Title: 3-Acetylphenol sulfate

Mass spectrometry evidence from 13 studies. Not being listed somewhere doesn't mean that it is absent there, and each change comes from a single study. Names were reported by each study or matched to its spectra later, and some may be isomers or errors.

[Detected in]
* blood plasma (Homo sapiens); 6 studies
* urine (Homo sapiens); 3 studies
* blood plasma (Mus musculus); 3 studies
* blood serum (Homo sapiens); 1 study
* blood serum (Homo sapiens with Plasmodium falciparum); 1 study
* blood plasma (Mus musculus with Plasmodium chabaudi); 1 study
* stomach contents (Mus musculus); 1 study
* proximal small intestine contents (Mus musculus); 1 study
* mid small intestine contents (Mus musculus); 1 study
* distal small intestine contents (Mus musculus); 1 study

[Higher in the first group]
* amoxicillin vs vehicle — luminal contents of the cecum of C57BL/6 mice — 2.2× (n=6)

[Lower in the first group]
* db/db diabetic vs db/m control, both at daytime (ZT5) — EDTA blood plasma of 10-month-old male db/db mice vs EDTA blood plasma of 10-month-old male db/m mice — 5.3× (n=4)
* Plasmodium chabaudi infection vs uninfected — plasma of female NZO/HILtJ mice — 1.9× (n=10)
* 4-day vegetarian diet vs habitual omnivorous diet — urine of healthy omnivorous adult women — 2.1× (n=35)